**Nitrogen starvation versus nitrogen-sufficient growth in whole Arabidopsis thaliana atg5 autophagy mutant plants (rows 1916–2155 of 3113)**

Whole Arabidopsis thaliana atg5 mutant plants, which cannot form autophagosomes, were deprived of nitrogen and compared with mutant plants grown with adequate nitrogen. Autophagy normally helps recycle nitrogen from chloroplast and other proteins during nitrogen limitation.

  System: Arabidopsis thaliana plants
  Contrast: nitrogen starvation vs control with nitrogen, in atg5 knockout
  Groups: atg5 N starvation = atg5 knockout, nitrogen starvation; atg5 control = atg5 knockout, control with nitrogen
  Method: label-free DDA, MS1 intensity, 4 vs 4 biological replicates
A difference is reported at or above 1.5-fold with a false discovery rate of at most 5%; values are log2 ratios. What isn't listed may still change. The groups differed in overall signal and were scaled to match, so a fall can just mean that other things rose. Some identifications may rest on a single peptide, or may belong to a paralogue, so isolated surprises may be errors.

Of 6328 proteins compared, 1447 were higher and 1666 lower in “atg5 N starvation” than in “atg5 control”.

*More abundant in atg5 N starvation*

| Gene | Accession | Description | Log2 ratio |
| --- | --- | --- | --- |
| At5g56570 | Q9FJV1 | F-box/FBD/LRR-repeat protein At5g56570 | +0.9 |
| RABE1C | P28186 | Ras-related protein RABE1c | +0.9 |
| TRS120 | Q9FY61 | Trafficking protein particle complex II-specific subunit 120 homolog | +0.9 |
| At5g58110 | AT5G58110 | AT5g58110/k21l19_90 | +0.9 |
| FHY | Q84MD8 | Bifunctional riboflavin kinase/FMN phosphatase | +0.9 |
| OEP161 | Q9ZV24 | Outer envelope pore protein 16-1, chloroplastic | +0.9 |
| CSLA2 | Q9FNI7 | Glucomannan 4-beta-mannosyltransferase 2 | +0.9 |
| At3g07680 | Q9S7M9 | Transmembrane emp24 domain-containing protein p24beta2 | +0.9 |
| At3g03270 | AT3G03270 | Hypoxia Responsive Universal Stress Protein 1 | +0.9 |
| At3g48470 | AT3G48470 | EMBRYO DEFECTIVE 2423 | +0.9 |
| PFK7 | Q9C5J7 | ATP-dependent 6-phosphofructokinase 7 | +0.9 |
| PRR2 | Q9SVP6 | Pinoresinol reductase 2 | +0.9 |
| RD21C | Q9LT78 | Probable cysteine protease RD21C | +0.9 |
| AMSH3 | Q5PNU3 | AMSH-like ubiquitin thioesterase 3 | +0.9 |
| PUX2 | Q9ZU93 | Plant UBX domain-containing protein 2 | +0.9 |
| At3g51580 | AT3G51580 | (thale cress) hypothetical protein | +0.9 |
| RBOHD | Q9FIJ0 | Respiratory burst oxidase homolog protein D | +0.9 |
| At3g47590 | AT3G47590 | Alpha/beta-Hydrolases superfamily protein | +0.9 |
| AT5G06260.1 | AT5G06260.1 | oxidation resistance 3 | +0.9 |
| At2g12400 | AT2G12400 | Uncharacterized protein At2g12400 | +0.9 |
| DHFS | F4JYE9 | Dihydrofolate synthetase | +0.9 |
| ICL | P28297 | Isocitrate lyase | +0.9 |
| GULLO2 | Q6NQ66 | L-gulonolactone oxidase 2 | +0.9 |
| RPT5B | O04019 | 26S proteasome regulatory subunit 6A homolog B | +0.9 |
| GSTU25 | Q9SHH7 | Glutathione S-transferase U25 | +0.9 |
| RGTA1 | Q8VYB7 | Geranylgeranyl transferase type-2 subunit alpha 1 | +0.9 |
| At3g45310 | Q8RWQ9 | Thiol protease aleurain-like | +0.9 |
| EDS1 | Q9SU72 | Protein EDS1 | +0.9 |
| GSTU16 | Q9XIF8 | Glutathione S-transferase U16 | +0.9 |
| RLT2 | Q9FFH1 | Homeobox-DDT domain protein RLT2 | +0.9 |
| At1g28660 | Q9FPE4 | GDSL esterase/lipase At1g28660 | +0.9 |
| PAF2 | O23712 | Proteasome subunit alpha type-1-B | +0.9 |
| B'THETA | Q8LF36 | Serine/threonine protein phosphatase 2A 57 kDa regulatory subunit B' theta isoform | +0.9 |
| GSTF10 | P42761 | Glutathione S-transferase F10 | +0.9 |
| At3g15980 | Q8L828 | Coatomer subunit beta'-3 | +0.9 |
| BIA1 | O23393 | BAHD acyltransferase BIA1 | +0.9 |
| ASP4 | P46646 | Aspartate aminotransferase, cytoplasmic isozyme 2 | +0.9 |
| HSP70-4 | Q9LHA8 | Heat shock 70 kDa protein 4 | +0.9 |
| CRK9 | O65469 | Putative cysteine-rich receptor-like protein kinase 9 | +0.9 |
| FTB | Q38920 | Protein farnesyltransferase subunit beta | +0.9 |
| I-2 | Q9LTK0 | Protein phosphatase inhibitor 2 | +0.9 |
| At2g38680 | AT2G38680 | 5'-nucleotidase | +0.9 |
| TDX | Q8VWG7 | TPR repeat-containing thioredoxin TDX | +0.9 |
| BAM1 | Q9LIR6 | Beta-amylase 1, chloroplastic | +0.9 |
| UMK1 | Q8VY84 | Probable UMP-CMP kinase 1 | +0.9 |
| CBSCBSPB1 | Q9FMV3 | CBS domain-containing protein CBSCBSPB1 | +0.9 |
| MTK | Q9C6D2 | Methylthioribose kinase | +0.9 |
| HIR3 | Q9SRH6 | Hypersensitive-induced response protein 3 | +0.9 |
| ENODL13 | Q8LC95 | Early nodulin-like protein 13 | +0.9 |
| At2g21270 | AT2G21270 | ubiquitin fusion degradation 1 | +0.9 |
| At3g20370 | AT3G20370 | TRAF-like family protein | +0.9 |
| At1g03120 | Q9SA57 | Late embryogenesis abundant protein 3 | +0.9 |
| SEC23E | Q9LUG1 | Protein transport protein SEC23 E | +0.9 |
| ASB1 | Q42565 | Anthranilate synthase beta subunit 1, chloroplastic | +0.9 |
| AGT2 | Q940M2 | Alanine--glyoxylate aminotransferase 2 homolog 1, mitochondrial | +0.9 |
| IGMT5 | Q9SRD4 | Indole glucosinolate O-methyltransferase 5 | +0.9 |
| VPS45 | O49048 | Vacuolar protein sorting-associated protein 45 homolog | +0.9 |
| RABD2B | Q9FPJ4 | Ras-related protein RABD2b | +0.9 |
| At3g48250 | Q9STK5 | Pentatricopeptide repeat-containing protein At3g48250, chloroplastic | +0.9 |
| At1g72820 | AT1G72820 | Solute carrier family 25 member 44 | +0.9 |
| At3g14920 | AT3G14920 | Peptide N-acetyl-beta-D-glucosaminyl asparaginase amidase A N-terminal domain-containing protein | +0.9 |
| At5g42220 | AT5G42220 | AT5g42220/K5J14_2 | +0.9 |
| ENODL19 | Q9STZ8 | Early nodulin-like protein 19 | +0.9 |
| At3g53980 | AT3G53980 | (thale cress) hypothetical protein | +0.9 |
| AT3G05090.3 | AT3G05090.3 | LATERAL ROOT STIMULATOR 1 | +0.9 |
| At1g60420 | O80763 | Probable nucleoredoxin 1 | +0.9 |
| At2g46000 | AT2G46000 | At2g46000 | +0.9 |
| GLN1-3 | Q9LVI8 | Glutamine synthetase cytosolic isozyme 1-3 | +0.9 |
| AT1G09850.1 | AT1G09850.1 | xylem bark cysteine peptidase 3 | +0.9 |
| At2g40600 | AT2G40600 | Appr-1-p processing enzyme family protein | +0.9 |
| DBP | O80837 | Remorin | +0.9 |
| PEX11A | Q9FZF1 | Peroxisomal membrane protein 11A | +0.9 |
| SAG101 | Q4F883 | Senescence-associated carboxylesterase 101 | +0.9 |
| UGT78D2 | Q9LFJ8 | Flavonol 3-O-glucosyltransferase | +0.9 |
| CYN | O22683 | Cyanate hydratase | +0.9 |
| OMA1 | Q9FLI5 | Mitochondrial metalloendopeptidase OMA1 | +0.9 |
| PPC3 | Q84VW9 | Phosphoenolpyruvate carboxylase 3 | +0.9 |
| TTL | Q9LVM5 | Uric acid degradation bifunctional protein TTL | +0.9 |
| At3g62920 | AT3G62920 | (thale cress) hypothetical protein | +0.9 |
| ACA1 | Q37145 | Calcium-transporting ATPase 1 | +0.9 |
| At5g14790 | AT5G14790 | TOG domain-containing protein | +0.9 |
| FLA7 | Q9SJ81 | Fasciclin-like arabinogalactan protein 7 | +0.9 |
| AT4G17140.3 | AT4G17140.3 |  | +0.8 |
| RGTB1 | Q84J75 | Geranylgeranyl transferase type-2 subunit beta 1 | +0.8 |
| At2g26370 | AT2G26370 | At2g26370 | +0.8 |
| ANN2 | Q9XEE2 | Annexin D2 | +0.8 |
| LACS8 | Q9SJD4 | Long chain acyl-CoA synthetase 8 | +0.8 |
| MFT | Q9XFK7 | Protein MOTHER of FT and TFL1 | +0.8 |
| PTP1 | O82656 | Protein-tyrosine-phosphatase PTP1 | +0.8 |
| At2g26210 | AT2G26210 | Uncharacterized protein At2g26210 | +0.8 |
| NADP-ME1 | O82191 | NADP-dependent malic enzyme 1 | +0.8 |
| DLD | Q94AX4 | D-lactate dehydrogenase [cytochrome], mitochondrial | +0.8 |
| FAB1D | Q9XID0 | Putative 1-phosphatidylinositol-3-phosphate 5-kinase FAB1D | +0.8 |
| VPS54 | F4JT76 | Vacuolar protein sorting-associated protein 54, chloroplastic | +0.8 |
| At5g66420 | AT5G66420 | AT5g66420/K1F13_7 | +0.8 |
| SBP3 | Q9LK38 | Selenium-binding protein 3 | +0.8 |
| HOL3 | Q6AWU6 | Probable thiol methyltransferase 2 | +0.8 |
| UGT73B5 | Q9ZQG4 | UDP-glycosyltransferase 73B5 | +0.8 |
| GGP3 | Q9M0A5 | Gamma-glutamyl peptidase 3 | +0.8 |
| CSE | Q9C942 | Caffeoylshikimate esterase | +0.8 |
| ALAAT2 | Q9LDV4 | Alanine aminotransferase 2, mitochondrial | +0.8 |
| ATG8B | Q9XEB5 | Autophagy-related protein 8b | +0.8 |
| GSTZ1 | Q9ZVQ3 | Glutathione S-transferase Z1 | +0.8 |
| PAO | Q9FYC2 | Pheophorbide a oxygenase, chloroplastic | +0.8 |
| ATR1 | Q9SB48 | NADPH--cytochrome P450 reductase 1 | +0.8 |
| At1g16270 | AT1G16270 | B4 Raf-like protein kinase | +0.8 |
| FUC1 | Q8GW72 | Alpha-L-fucosidase 1 | +0.8 |
| At2g31390 | Q9SID0 | Probable fructokinase-1 | +0.8 |
| SCD2 | Q8RWD5 | Coiled-coil domain-containing protein SCD2 | +0.8 |
| JAR1 | Q9SKE2 | Jasmonoyl--L-amino acid synthetase JAR1 | +0.8 |
| ACLB-1 | Q9C522 | ATP-citrate synthase beta chain protein 1 | +0.8 |
| At2g14390 | AT2G14390 | Uncharacterized protein At2g14390 | +0.8 |
| At4g26910 | Q8H107 | Dihydrolipoyllysine-residue succinyltransferase component of 2-oxoglutarate dehydrogenase complex 2, mitochondrial | +0.8 |
| FLA17 | Q66GR0 | Fasciclin-like arabinogalactan protein 17 | +0.8 |
| MDAR4 | Q9LK94 | Monodehydroascorbate reductase 4, peroxisomal | +0.8 |
| URH2 | Q8LAC4 | Probable uridine nucleosidase 2 | +0.8 |
| ILR1 | P54968 | IAA-amino acid hydrolase ILR1 | +0.8 |
| CDI | Q9XIP8 | Protein CDI | +0.8 |
| UBC23 | Q9ZVX1 | Probable ubiquitin-conjugating enzyme E2 23 | +0.8 |
| UXS5 | Q9SN95 | UDP-glucuronic acid decarboxylase 5 | +0.8 |

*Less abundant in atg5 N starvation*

| Gene name | Protein id | Name | Log2 ratio |
| --- | --- | --- | --- |
| At5g60530 | AT5G60530 | Late embryogenesis abundant (LEA) protein-like protein | -1.3 |
| DRG1 | Q9LQK0 | Developmentally-regulated G-protein 1 | -1.3 |
| PMDH2 | Q9ZP05 | Malate dehydrogenase 2, peroxisomal | -1.3 |
| APP2 | Q8RY11 | Aminopeptidase P2 | -1.3 |
| LIG1 | Q42572 | DNA ligase 1 | -1.3 |
| CHR11 | Q8RWY3 | ISWI chromatin-remodeling complex ATPase CHR11 | -1.3 |
| At1g01080 | AT1G01080 | RNA-binding (RRM/RBD/RNP motifs) family protein | -1.3 |
| FAX6 | Q9LJU6 | Protein FATTY ACID EXPORT 6 | -1.3 |
| At3g20800 | AT3G20800 | Cell differentiation protein RCD1 homolog | -1.3 |
| At5g61530 | Q3E875 | Uncharacterized Rho GTPase-activating protein At5g61530 | -1.3 |
| GSA1 | P42799 | Glutamate-1-semialdehyde 2,1-aminomutase 1, chloroplastic | -1.3 |
| KING1 | Q8LBB2 | SNF1-related protein kinase regulatory subunit gamma-1 | -1.3 |
| PSBP1 | Q42029 | Oxygen-evolving enhancer protein 2-1, chloroplastic | -1.3 |
| VIP4 | Q9FNQ0 | Protein LEO1 homolog | -1.3 |
| STR8 | F4I933 | Rhodanese-like domain-containing protein 8, chloroplastic | -1.3 |
| RZ1C | Q8RWN5 | Glycine-rich RNA-binding protein RZ1C | -1.3 |
| AT3G28290.1 | AT3G28290.1 |  | -1.3 |
| CEQORH | Q9SV68 | Chloroplast envelope quinone oxidoreductase homolog | -1.3 |
| AT3G07750.1 | AT3G07750.1 | ribosomal RNA processing 42 | -1.3 |
| ABCG7 | Q9ZU35 | ABC transporter G family member 7 | -1.3 |
| At3g12030 | AT3G12030 | Calcium load-activated calcium channel | -1.3 |
| AT3G18035.1 | AT3G18035.1 |  | -1.3 |
| At4g00530 | AT4G00530 | Uncharacterized protein | -1.3 |
| CSP2 | Q41188 | Cold shock protein 2 | -1.3 |
| At4g21105 | AT4G21105 | Cytochrome-c oxidase/ electron carrier | -1.3 |
| CRWN3 | Q9CA42 | Protein CROWDED NUCLEI 3 | -1.3 |
| TRZ2 | Q8L633 | tRNase Z TRZ2, chloroplastic | -1.3 |
| At5g64830 | AT5G64830 | Programmed cell death protein 2 C-terminal domain-containing protein | -1.3 |
| At4g08350 | Q9STN3 | Putative transcription elongation factor SPT5 homolog 1 | -1.3 |
| At5g26710 | O82462 | Glutamate--tRNA ligase, cytoplasmic | -1.3 |
| At2g41490 | AT2G41490 | UDP-glcnac-adolichol phosphate glcnac-1-p-transferase | -1.3 |
| FTSZ2-2 | Q9LXJ0 | Cell division protein FtsZ homolog 2-2, chloroplastic | -1.3 |
| At1g71070 | AT1G71070 | At1g71070/F23N20_6 | -1.3 |
| ACP1 | P11829 | Acyl carrier protein 1, chloroplastic | -1.3 |
| FSD3 | Q9FMX0 | Superoxide dismutase [Fe] 3, chloroplastic | -1.3 |
| AT2G45730.1 | AT2G45730.1 | tRNA methyltransferase 6 | -1.3 |
| TIM22-2 | Q94EH2 | Chloroplastic import inner membrane translocase subunit TIM22-2 | -1.3 |
| At1g36320 | AT1G36320 | Uncharacterized protein | -1.3 |
| At1g07360 | Q9LNV5 | Zinc finger CCCH domain-containing protein 4 | -1.3 |
| CCC1 | Q2UVJ5 | Cation-chloride cotransporter 1 | -1.3 |
| CBBY | Q94K71 | CBBY-like protein | -1.3 |
| KPHMT1 | O82357 | 3-methyl-2-oxobutanoate hydroxymethyltransferase 1, mitochondrial | -1.3 |
| AT3G58110.1 | AT3G58110.1 | EAR motif-Containing Adaptor Protein | -1.3 |
| KEU | Q9C5X3 | SNARE-interacting protein KEULE | -1.3 |
| NDC1 | Q8GXR9 | Alternative NAD(P)H-ubiquinone oxidoreductase C1, chloroplastic/mitochondrial | -1.3 |
| DIT1 | Q9LXV3 | Dicarboxylate transporter 1, chloroplastic | -1.2 |
| RPS17A | P49205 | Small ribosomal subunit protein eS17z | -1.2 |
| VTE3 | Q9LY74 | 2-methyl-6-phytyl-1,4-hydroquinone methyltransferase, chloroplastic | -1.2 |
| At1g16905 | AT1G16905 | (thale cress) hypothetical protein | -1.2 |
| HCF164 | O23166 | Thioredoxin-like protein HCF164, chloroplastic | -1.2 |
| At1g35420 | AT1G35420 | Carboxymethylenebutenolidase homolog | -1.2 |
| SBT1.8 | Q9ZUF6 | Subtilisin-like protease SBT1.8 | -1.2 |
| CYP71B2 | O65788 | Cytochrome P450 71B2 | -1.2 |
| IP5P3 | Q8H0Z6 | Type IV inositol polyphosphate 5-phosphatase 3 | -1.2 |
| RPP3A | Q9SVZ6 | Large ribosomal subunit protein P3z | -1.2 |
| At4g29670 | Q8LCT3 | Thioredoxin-like 2-2, chloroplastic | -1.2 |
| At1g51060 | Q9C681 | Probable histone H2A.1 | -1.2 |
| At3g63540 | P82658 | Thylakoid lumenal 19 kDa protein, chloroplastic | -1.2 |
| GRXS12 | Q8LBS4 | Monothiol glutaredoxin-S12, chloroplastic | -1.2 |
| KUA1 | Q9LVS0 | Transcription factor KUA1 | -1.2 |
| At1g17220 | Q9SHI1 | Translation initiation factor IF-2, chloroplastic | -1.2 |
| GCN2 | Q9LX30 | eIF-2-alpha kinase GCN2 | -1.2 |
| BIO2 | P54967 | Biotin synthase, mitochondrial | -1.2 |
| LHCA3 | Q9SY97 | Photosystem I chlorophyll a/b-binding protein 3-1, chloroplastic | -1.2 |
| RH8 | Q8RXK6 | DEAD-box ATP-dependent RNA helicase 8 | -1.2 |
| At2g38770 | AT2G38770 | MOS4-ASSOCIATED COMPLEX 7, EMBRYO DEFECTIVE 2765 | -1.2 |
| At5g13260 | AT5G13260 | Coiled-coil domain-containing protein SCD2 | -1.2 |
| TSO2 | Q9LSD0 | Ribonucleoside-diphosphate reductase small chain C | -1.2 |
| FTSH11 | Q9FGM0 | ATP-dependent zinc metalloprotease FTSH 11, chloroplastic/mitochondrial | -1.2 |
| AT4G10750.1 | AT4G10750.1 |  | -1.2 |
| At5g66720 | Q9LVQ8 | Probable protein phosphatase 2C 80 | -1.2 |
| RPL36C | Q9LZ57 | Large ribosomal subunit protein eL36x | -1.2 |
| P5CSB | P54888 | Delta-1-pyrroline-5-carboxylate synthase B | -1.2 |
| OMR1 | Q9ZSS6 | Threonine dehydratase biosynthetic, chloroplastic | -1.2 |
| ERD6 | O04036 | Sugar transporter ERD6 | -1.2 |
| CP31A | Q04836 | 31 kDa ribonucleoprotein, chloroplastic | -1.2 |
| AGT1 | Q56YA5 | Serine--glyoxylate aminotransferase | -1.2 |
| TOC34 | Q38906 | Translocase of chloroplast 34, chloroplastic | -1.2 |
| PDIL2-2 | Q9MAU6 | Protein disulfide-isomerase like 2-2 | -1.2 |
| GSL-OH | Q9SKK4 | Probable 2-oxoacid dependent dioxygenase | -1.2 |
| At5g58330 | Q8H1E2 | Malate dehydrogenase [NADP], chloroplastic | -1.2 |
| DEK4 | F4K4Y5 | DEK domain-containing chromatin-associated protein 4 | -1.2 |
| RPL3B | Q9LRN8 | Large ribosomal subunit protein uL3m | -1.2 |
| CGR2 | Q9M2Y6 | Probable pectin methylesterase CGR2 | -1.2 |
| FTRA2 | Q8LBP6 | Ferredoxin-thioredoxin reductase subunit A2, chloroplastic | -1.2 |
| B'ALPHA | O04375 | Serine/threonine protein phosphatase 2A 57 kDa regulatory subunit B' alpha isoform | -1.2 |
| ECHIA | Q6NL24 | Probable enoyl-CoA hydratase 1, peroxisomal | -1.2 |
| At4g22285 | AT4G22285 | Ubiquitin C-terminal hydrolases superfamily protein | -1.2 |
| ISPF | Q9CAK8 | 2-C-methyl-D-erythritol 2,4-cyclodiphosphate synthase, chloroplastic | -1.2 |
| OVA5 | Q9LJE2 | Lysine--tRNA ligase, chloroplastic/mitochondrial | -1.2 |
| CAM7 | P59220 | Calmodulin-7 | -1.2 |
| XTH32 | Q9SJL9 | Probable xyloglucan endotransglucosylase/hydrolase protein 32 | -1.2 |
| ENODL17 | Q39131 | Early nodulin-like protein 17 | -1.2 |
| ERD15 | Q39096 | Protein EARLY RESPONSIVE TO DEHYDRATION 15 | -1.2 |
| At3g23510 | AT3G23510 | Amine oxidase domain-containing protein | -1.2 |
| PCMP-H32 | Q9LW63 | Putative pentatricopeptide repeat-containing protein At3g23330 | -1.2 |
| DDR4 | F4IDY7 | DDT domain-containing protein DDR4 | -1.2 |
| DRP1E | Q9FNX5 | Phragmoplastin DRP1E | -1.2 |
| SBT3.13 | Q8GUK4 | Subtilisin-like protease SBT3.13 | -1.2 |
| MKK3 | O80396 | Mitogen-activated protein kinase kinase 3 | -1.2 |
| TPS1 | Q9SYM4 | Alpha,alpha-trehalose-phosphate synthase [UDP-forming] 1 | -1.2 |
| CPK11 | Q39016 | Calcium-dependent protein kinase 11 | -1.2 |
| At4g31530 | AT4G31530 | Relaxation of qH | -1.2 |
| PDL2 | Q6QJ72 | Pterin-4-alpha-carbinolamine dehydratase 2, mitochondrial | -1.2 |
| At1g54500 | AT1G54500 | At1g54500/F20D21_31 | -1.2 |
| At3g02320 | Q9SRU7 | tRNA (guanine(26)-N(2))-dimethyltransferase 2 | -1.2 |
| DHS2 | Q00218 | Phospho-2-dehydro-3-deoxyheptonate aldolase 2, chloroplastic | -1.2 |
| WHY3 | Q66GR6 | Single-stranded DNA-binding protein WHY3, chloroplastic | -1.2 |
| GLYK | Q944I4 | D-glycerate 3-kinase, chloroplastic | -1.2 |
| ALS | P17597 | Acetolactate synthase, chloroplastic | -1.2 |
| AT1G15140.1 | AT1G15140.1 | FERREDOXIN-NADP(+) OXIDOREDUCTASE -LIKE | -1.2 |
| OVA1 | Q9M2T9 | Methionine--tRNA ligase, chloroplastic/mitochondrial | -1.2 |
| ATS3A | Q681K2 | Embryo-specific protein ATS3A | -1.2 |
| GCS1 | F4HTM3 | Mannosyl-oligosaccharide glucosidase GCS1 | -1.2 |
| At1g17330 | AT1G17330 | cyclic nucleotidedependent phosphodiesterase 1 | -1.2 |
| ALT3 | Q8W583 | Acyl-acyl carrier protein thioesterase ATL3, chloroplastic | -1.2 |
| AT2G18740.1 | AT2G18740.1 | PORCUPINE, Sm protein E1 | -1.2 |
| DEGP2 | O82261 | Protease Do-like 2, chloroplastic | -1.2 |
| NRPB8B | Q9M1A8 | DNA-directed RNA polymerases II, IV and V subunit 8B | -1.2 |
| At4g10480 | Q9SZY1 | Nascent polypeptide-associated complex subunit alpha-like protein 4 | -1.2 |